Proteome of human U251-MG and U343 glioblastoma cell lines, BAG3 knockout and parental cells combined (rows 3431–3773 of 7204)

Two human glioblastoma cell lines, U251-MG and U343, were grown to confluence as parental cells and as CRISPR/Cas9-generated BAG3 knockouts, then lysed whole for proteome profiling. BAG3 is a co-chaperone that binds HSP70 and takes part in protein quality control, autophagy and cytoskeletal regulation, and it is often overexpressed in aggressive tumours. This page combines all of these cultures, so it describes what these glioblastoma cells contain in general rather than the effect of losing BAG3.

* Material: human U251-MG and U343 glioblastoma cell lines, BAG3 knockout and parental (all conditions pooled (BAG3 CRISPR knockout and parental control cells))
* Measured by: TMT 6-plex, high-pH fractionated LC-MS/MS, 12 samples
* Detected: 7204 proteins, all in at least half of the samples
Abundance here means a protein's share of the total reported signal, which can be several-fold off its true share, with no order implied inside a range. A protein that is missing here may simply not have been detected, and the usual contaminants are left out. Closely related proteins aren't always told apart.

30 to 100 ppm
gene	description
ABHD12	Lysophosphatidylserine lipase ABHD12
ABHD14B	Putative protein-lysine deacylase ABHD14B
ABHD16A	Phosphatidylserine lipase ABHD16A
ACAD11	Acyl-CoA dehydrogenase family member 11
ACSS3	Acyl-CoA synthetase short-chain family member 3, mitochondrial
ADA	Adenosine deaminase
ADAM15	Disintegrin and metalloproteinase domain-containing protein 15
ADAM9	Disintegrin and metalloproteinase domain-containing protein 9
AFF4	AF4/FMR2 family member 4
AGPAT3	1-acyl-sn-glycerol-3-phosphate acyltransferase gamma
AGPAT5	1-acyl-sn-glycerol-3-phosphate acyltransferase epsilon
AHCYL2	Adenosylhomocysteinase 3
AKAP8	A-kinase anchor protein 8
ALG2	Alpha-1,3/1,6-mannosyltransferase ALG2
ALKBH5	RNA demethylase ALKBH5
ANKRD44	Serine/threonine-protein phosphatase 6 regulatory ankyrin repeat subunit B
AP1S1	AP-1 complex subunit sigma-1A
AP3B2	AP-3 complex subunit beta-2
ARB2A	Cotranscriptional regulator ARB2A
ARHGAP12	Rho GTPase-activating protein 12
ARL8B	ADP-ribosylation factor-like protein 8B
ARMC10	Armadillo repeat-containing protein 10
ASL	Argininosuccinate lyase
ASRGL1	Isoaspartyl peptidase/L-asparaginase
ATF7IP	Activating transcription factor 7-interacting protein 1
ATP6V1G1	V-type proton ATPase subunit G 1
ATP9A	Probable phospholipid-transporting ATPase IIA
B3GLCT	Beta-1,3-glucosyltransferase
BCAM	Basal cell adhesion molecule
BCKDHB	2-oxoisovalerate dehydrogenase subunit beta, mitochondrial
BIRC2	Baculoviral IAP repeat-containing protein 2
BLM	RecQ-like DNA helicase BLM
BRF1	Transcription factor IIIB 90 kDa subunit
C11orf54	Ester hydrolase C11orf54
C9orf78	Splicing factor C9orf78
CA13	Carbonic anhydrase 13
CAMK2G	Calcium/calmodulin-dependent protein kinase type II subunit gamma
CAPG	Macrophage-capping protein
CAPN5	Calpain-5
CASC3	Protein CASC3
CASP7	Caspase-7
CBL	E3 ubiquitin-protein ligase CBL
CBS	Cystathionine beta-synthase
CCDC127	Coiled-coil domain-containing protein 127
CCDC50	Coiled-coil domain-containing protein 50
CCDC9	Coiled-coil domain-containing protein 9
CCDC97	Coiled-coil domain-containing protein 97
CCNA2	Cyclin-A2
CCS	Copper chaperone for superoxide dismutase
CD109	CD109 antigen
CD151	CD151 antigen
CD276	CD276 antigen
CD63	CD63 antigen
CDC23	Cell division cycle protein 23 homolog
CDK6	Cyclin-dependent kinase 6
CDYL	Chromodomain Y-like protein
CENPB	Major centromere autoantigen B
CEP97	Centrosomal protein of 97 kDa
CHCHD4	Mitochondrial intermembrane space import and assembly protein 40
CHI3L1	Chitinase-3-like protein 1
CHLSN	Protein cholesin
CHMP4A	Charged multivesicular body protein 4a
CHMP6	Charged multivesicular body protein 6
CHPF	Chondroitin sulfate synthase 2
CHPF2	Chondroitin sulfate glucuronyltransferase
CIBAR2	CBY1-interacting BAR domain-containing protein 2
CKAP2L	Cytoskeleton-associated protein 2-like
CLNS1A	Methylosome subunit pICln
CLYBL	Citramalyl-CoA lyase, mitochondrial
COA3	Cytochrome c oxidase assembly factor 3 homolog, mitochondrial
COL1A2	Collagen alpha-2(I) chain
COPS7B	COP9 signalosome complex subunit 7b
CORO1A	Coronin-1A
CPPED1	Serine/threonine-protein phosphatase CPPED1
CREBBP	CREB-binding protein
CWC15	Spliceosome-associated protein CWC15 homolog
CYP27A1	Sterol 26-hydroxylase, mitochondrial
DAG1	Dystroglycan 1
DAXX	Death domain-associated protein 6
DCAF7	DDB1- and CUL4-associated factor 7
DDI2	Protein DDI1 homolog 2
DDX3Y	ATP-dependent RNA helicase DDX3Y
DHRS3	Short-chain dehydrogenase/reductase 3
DHRS7	Dehydrogenase/reductase SDR family member 7
DHX33	ATP-dependent RNA helicase DHX33
DICER1	Endoribonuclease Dicer
DNAJB2	DnaJ homolog subfamily B member 2
DNAJC1	DnaJ homolog subfamily C member 1
DPCD	Protein DPCD
DPH5	Diphthine methyl ester synthase
DVL3	Segment polarity protein dishevelled homolog DVL-3
ELMOD2	ELMO domain-containing protein 2
ELP4	Elongator complex protein 4
EMC3	ER membrane protein complex subunit 3
ENY2	Transcription and mRNA export factor ENY2
EPM2AIP1	EPM2A-interacting protein 1
ERAP2	Endoplasmic reticulum aminopeptidase 2
ERCC2	General transcription and DNA repair factor IIH helicase subunit XPD
EXOSC4	Exosome complex component RRP41
FAM120B	Constitutive coactivator of peroxisome proliferator-activated receptor gamma
FAS	Tumor necrosis factor receptor superfamily member 6
FASTKD1	FAST kinase domain-containing protein 1, mitochondrial
FAU	Ubiquitin-like FUBI-ribosomal protein eS30 fusion protein
FKBP14	Peptidyl-prolyl cis-trans isomerase FKBP14
FN3KRP	Ketosamine-3-kinase
FNDC3A	Fibronectin type-III domain-containing protein 3A
FNDC3B	Fibronectin type III domain-containing protein 3B
GALNT5	Polypeptide N-acetylgalactosaminyltransferase 5
GFM2	Ribosome-releasing factor 2, mitochondrial
GGCX	Vitamin K-dependent gamma-carboxylase
GINS4	DNA replication complex GINS protein SLD5
GLMN	Glomulin
GLRX5	Glutaredoxin-related protein 5, mitochondrial
GLTP	Glycolipid transfer protein
GMFB	Glia maturation factor beta
GMPR2	GMP reductase 2
GPX8	Probable glutathione peroxidase 8
GSE1	Genetic suppressor element 1
GUK1	Guanylate kinase
GUSB	Beta-glucuronidase
HACL1	2-hydroxyacyl-CoA lyase 1
HAUS2	HAUS augmin-like complex subunit 2
HAUS3	HAUS augmin-like complex subunit 3
HDAC7	Histone deacetylase 7
HEATR3	HEAT repeat-containing protein 3
HEBP1	Heme-binding protein 1
HECTD3	E3 ubiquitin-protein ligase HECTD3
HELZ	Probable helicase with zinc finger domain
HINT2	Adenosine 5'-monophosphoramidase HINT2
HMG20A	High mobility group protein 20A
HMGN2	Non-histone chromosomal protein HMG-17
HSF1	Heat shock factor protein 1
HTRA2	Serine protease HTRA2, mitochondrial
IFIT1	Antiviral innate immune response effector IFIT1
IMP3	U3 small nucleolar ribonucleoprotein protein IMP3
ISCU	Iron-sulfur cluster assembly enzyme ISCU
ITPRID2	Protein ITPRID2
ITPRIP	Inositol 1,4,5-trisphosphate receptor-interacting protein
JPT1	Jupiter microtubule associated homolog 1
KIF13A	Kinesin-like protein KIF13A
KMT2C	Histone-lysine N-methyltransferase 2C
KNSTRN	Small kinetochore-associated protein
L2HGDH	L-2-hydroxyglutarate dehydrogenase, mitochondrial
LACTB	Serine beta-lactamase-like protein LACTB, mitochondrial
LDAH	Lipid droplet-associated hydrolase
LEMD2	LEM domain-containing protein 2
LLPH	Protein LLP homolog
LMAN2L	VIP36-like protein
LRCH3	DISP complex protein LRCH3
LRRC57	Leucine-rich repeat-containing protein 57
LSM6	U6 snRNA-associated Sm-like protein LSm6
LSM8	U6 snRNA-associated Sm-like protein LSm8
LTV1	Protein LTV1 homolog
LUC7L	Putative RNA-binding protein Luc7-like 1
MAGT1	Dolichyl-diphosphooligosaccharide--protein glycosyltransferase subunit MAGT1
MAP1LC3B/MAP1LC3B2	Microtubule-associated protein 1 light chain 3 beta
MAP4K5	Mitogen-activated protein kinase kinase kinase kinase 5
MAPK14	Mitogen-activated protein kinase 14
MARK2	Serine/threonine-protein kinase MARK2
MCAM	Cell surface glycoprotein MUC18
MCM3AP	Germinal-center associated nuclear protein
MCUR1	Mitochondrial calcium uniporter regulator 1
MECR	Enoyl-[acyl-carrier-protein] reductase, mitochondrial
MED1	Mediator of RNA polymerase II transcription subunit 1
MED23	Mediator of RNA polymerase II transcription subunit 23
MEN1	Menin
MFF	Mitochondrial fission factor
MFN1	Mitofusin-1
MMP14	Matrix metalloproteinase-14
MOSPD2	Motile sperm domain-containing protein 2
MRPL27	Large ribosomal subunit protein bL27m
MRPL28	Large ribosomal subunit protein bL28m
MRPL43	Large ribosomal subunit protein mL43
MRPL48	Large ribosomal subunit protein mL48
MRPS11	Small ribosomal subunit protein uS11m
MRPS18A	Large ribosomal subunit protein mL66
MRPS24	Small ribosomal subunit protein uS3m
MTCH1	Mitochondrial carrier homolog 1
MTMR6	Phosphatidylinositol-3,5-bisphosphate 3-phosphatase MTMR6
MTPAP	Poly(A) RNA polymerase, mitochondrial
MTRR	Methionine synthase reductase
MVK	Mevalonate kinase
MYO5B	Unconventional myosin-Vb
N4BP1	NEDD4-binding protein 1
NAB1	NGFI-A-binding protein 1
NCKIPSD	NCK-interacting protein with SH3 domain
NCS1	Neuronal calcium sensor 1
NDUFAF7	Protein arginine methyltransferase NDUFAF7, mitochondrial
NDUFB5	NADH dehydrogenase [ubiquinone] 1 beta subcomplex subunit 5, mitochondrial
NECTIN2	Nectin-2
NEDD4	E3 ubiquitin-protein ligase NEDD4
NFKB2	Nuclear factor NF-kappa-B p100 subunit
NFXL1	NF-X1-type zinc finger protein NFXL1
NFYC	Nuclear transcription factor Y subunit gamma
NHP2	H/ACA ribonucleoprotein complex subunit 2
NIP7	60S ribosome subunit biogenesis protein NIP7 homolog
NKIRAS1	NF-kappa-B inhibitor-interacting Ras-like protein 1
NLRX1	NLR family member X1
NOL8	Nucleolar protein 8
NOTCH2	Neurogenic locus notch homolog protein 2
NPEPL1	Probable aminopeptidase NPEPL1
NSL1	Kinetochore-associated protein NSL1 homolog
NUDT15	Nucleotide triphosphate diphosphatase NUDT15
NUDT16L1	Tudor-interacting repair regulator protein
NUDT3	Diphosphoinositol polyphosphate phosphohydrolase 1
ODC1	Ornithine decarboxylase
ORC6	Origin recognition complex subunit 6
OSTF1	Osteoclast-stimulating factor 1
OTULIN	Ubiquitin thioesterase otulin
PANK4	4'-phosphopantetheine phosphatase
PBXIP1	Pre-B-cell leukemia transcription factor-interacting protein 1
PCF11	Pre-mRNA cleavage complex 2 protein Pcf11
PCLAF	PCNA-associated factor
PDE4DIP	Myomegalin
PDK3	[Pyruvate dehydrogenase (acetyl-transferring)] kinase isozyme 3, mitochondrial
PDPK1/PDPK2P	3-phosphoinositide-dependent protein kinase 1
PEG10	Retrotransposon-derived protein PEG10
PEX14	Peroxisomal membrane protein PEX14
PITHD1	PITH domain-containing protein 1
PM20D2	Xaa-Arg dipeptidase
PNPO	Pyridoxine-5'-phosphate oxidase
POFUT2	GDP-fucose protein O-fucosyltransferase 2
POGLUT1	Protein O-glucosyltransferase 1
POLB	DNA polymerase beta
POLR1G	DNA-directed RNA polymerase I subunit RPA34
POLR2G	DNA-directed RNA polymerase II subunit RPB7
POMGNT1	Protein O-linked-mannose beta-1,2-N-acetylglucosaminyltransferase 1
PPCS	Phosphopantothenate--cysteine ligase
PPIP5K2	Inositol hexakisphosphate and diphosphoinositol-pentakisphosphate kinase 2
PPP2R5C	Serine/threonine-protein phosphatase 2A 56 kDa regulatory subunit gamma isoform
PRKAR2B	cAMP-dependent protein kinase type II-beta regulatory subunit
PRORP	Mitochondrial ribonuclease P catalytic subunit
PTS	6-pyruvoyl tetrahydrobiopterin synthase
PUM2	Pumilio homolog 2
RAB11FIP5	Rab11 family-interacting protein 5
RAB13	Ras-related protein Rab-13
RAB27A	Ras-related protein Rab-27A
RAB32	Ras-related protein Rab-32
RAB4A	Ras-related protein Rab-4A
RABEP2	Rab GTPase-binding effector protein 2
RABL2B/RABL2A	Rab-like protein 2B
RARS2	Probable arginine--tRNA ligase, mitochondrial
RBM19	Probable RNA-binding protein 19
RBM33	RNA-binding protein 33
RBM42	RNA-binding protein 42
RBM5	RNA-binding protein 5
RCOR3	REST corepressor 3
RDH10	Retinol dehydrogenase 10
RHOG	Rho-related GTP-binding protein RhoG
RICTOR	Rapamycin-insensitive companion of mTOR
RING1	E3 ubiquitin-protein ligase RING1
RIOX2	Ribosomal oxygenase 2
RLBP1	Retinaldehyde-binding protein 1
RNASEH2B	Ribonuclease H2 subunit B
RNF113A	E3 ubiquitin-protein ligase RNF113A
RNF185	E3 ubiquitin-protein ligase RNF185
RNF31	E3 ubiquitin-protein ligase RNF31
RPF1	Ribosome production factor 1
RPS6KA4	Ribosomal protein S6 kinase alpha-4
RPUSD4	Pseudouridylate synthase RPUSD4, mitochondrial
RRAS2	Ras-related protein R-Ras2
SAP30	Histone deacetylase complex subunit SAP30
SAP30BP	SAP30-binding protein
SCAMP4	Secretory carrier-associated membrane protein 4
SCRN3	Secernin-3
SDCBP	Syntenin-1
SDE2	Splicing regulator SDE2
SENP3	Sentrin-specific protease 3
SHQ1	Protein SHQ1 homolog
SIRT1	NAD-dependent protein deacetylase sirtuin-1
SIRT3	NAD-dependent protein deacetylase sirtuin-3, mitochondrial
SKA2	Spindle and kinetochore-associated protein 2
SLC25A15	Mitochondrial ornithine transporter 1
SLC30A1	Proton-coupled zinc antiporter SLC30A1
SMARCB1	SWI/SNF-related matrix-associated actin-dependent regulator of chromatin subfamily B member 1
SMC5	Structural maintenance of chromosomes protein 5
SMN1	Survival motor neuron protein
SNRPC	U1 small nuclear ribonucleoprotein C
SPATA20	Spermatogenesis-associated protein 20
SPATS2	Spermatogenesis-associated serine-rich protein 2
SPIN1	Spindlin-1
SQSTM1	Sequestosome-1
SRBD1	S1 RNA-binding domain-containing protein 1
SRCAP	Helicase SRCAP
SRFBP1	Serum response factor-binding protein 1
SRGAP2	SLIT-ROBO Rho GTPase-activating protein 2
SRRM1	Serine/arginine repetitive matrix protein 1
SSX2IP	Afadin- and alpha-actinin-binding protein
STRN3	Striatin-3
STX12	Syntaxin-12
SYPL1	Synaptophysin-like protein 1
SZRD1	SUZ RNA-binding domain-containing
TACO1	Translational activator of cytochrome c oxidase 1
TIMM10	Mitochondrial import inner membrane translocase subunit Tim10
TIMM21	Mitochondrial import inner membrane translocase subunit Tim21
TMA7	Translation machinery-associated protein 7
TMEM201	Transmembrane protein 201
TMEM33	Transmembrane protein 33
TMX2	Thioredoxin-related transmembrane protein 2
TOLLIP	Toll-interacting protein
TOM1L2	TOM1-like protein 2
TOMM20	Mitochondrial import receptor subunit TOM20 homolog
TOR1AIP2	Torsin-1A-interacting protein 2
TP53RK	EKC/KEOPS complex subunit TP53RK
TRAPPC8	Trafficking protein particle complex subunit 8
TRIT1	tRNA dimethylallyltransferase
TRMT11	tRNA (guanine(10)-N(2))-methyltransferase TRMT11
TRPT1	tRNA 2'-phosphotransferase 1
TRUB1	Pseudouridylate synthase TRUB1
TSC2	Tuberin
TSR2	Pre-rRNA-processing protein TSR2 homolog
TTC28	Tetratricopeptide repeat protein 28
UBA5	Ubiquitin-like modifier-activating enzyme 5
UBA52	Ubiquitin-ribosomal protein eL40 fusion protein
UBAC1	Ubiquitin-associated domain-containing protein 1
UBL4A	Ubiquitin-like protein 4A
UBQLN2	Ubiquilin-2
UBR3	E3 ubiquitin-protein ligase UBR3
UCHL3	Ubiquitin carboxyl-terminal hydrolase isozyme L3
UCK2	Uridine-cytidine kinase 2
UFM1	Ubiquitin-fold modifier 1
UFSP2	Ufm1-specific protease 2
UHRF2	E3 ubiquitin-protein ligase UHRF2
UNC119B	Protein unc-119 homolog B
UNG	Uracil-DNA glycosylase
USP16	Ubiquitin carboxyl-terminal hydrolase 16
VPS37A	Vacuolar protein sorting-associated protein 37A
WASL	Actin nucleation-promoting factor WASL
WDFY3	WD repeat and FYVE domain-containing protein 3
WDR76	WD repeat-containing protein 76
WDR87	WD repeat-containing protein 87
WRN	Bifunctional 3'-5' exonuclease/ATP-dependent helicase WRN
XPR1	Solute carrier family 53 member 1
YIPF4	Protein YIPF4
YTHDC1	YTH domain-containing protein 1
YY1	Transcriptional repressor protein YY1
ZCCHC8	Zinc finger CCHC domain-containing protein 8
ZDHHC13	Palmitoyltransferase ZDHHC13
ZFP91	E3 ubiquitin-protein ligase ZFP91
ZFYVE16	Zinc finger FYVE domain-containing protein 16
ZNF574	Zinc finger protein 574
ZNF622	Cytoplasmic 60S subunit biogenesis factor ZNF622
ZNF800	Zinc finger protein 800